# Arabidopsis thaliana At5g10460 (At5g10460)

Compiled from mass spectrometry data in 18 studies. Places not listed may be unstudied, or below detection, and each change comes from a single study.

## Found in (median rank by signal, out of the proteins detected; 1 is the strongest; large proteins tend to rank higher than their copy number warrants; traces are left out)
- shoot	#1900 of 6000 (3 studies, 1700 to 2000)
- rosette	#1300 of 2500 (1 study)
- seedling	#2200 of 5800 (7 studies, 1500 to 3300)
- whole plant	#3000 of 7700 (2 studies, 2700 to 3200)
- root	#3000 of 7600 (3 studies, 2500 to 4600)
- leaf	#2700 of 4000 (2 studies, 2500 to 3000)
- seed	#4000 of 7800 (1 study)

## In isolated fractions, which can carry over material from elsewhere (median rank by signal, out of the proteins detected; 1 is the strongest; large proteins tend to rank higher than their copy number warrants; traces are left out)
- cell suspension culture, soluble fraction	#1100 of 6000 (1 study)

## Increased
- whole seedlings of Arabidopsis thaliana Col-0 grown 3 days in the dark | 24 h white light vs 0 h (etiolated) | 1.7-fold (n=3)
- whole seedlings of Arabidopsis thaliana Col-0 grown 3 days in the dark | 72 h white light vs 0 h (etiolated) | 1.9-fold (n=3)
- Arabidopsis thaliana plants | carbon starvation vs control with carbon, in atg5 knockout | 1.9-fold (n=4)
- Arabidopsis thaliana plants | carbon starvation vs control with carbon, in atg7 knockout | 1.6-fold (n=4)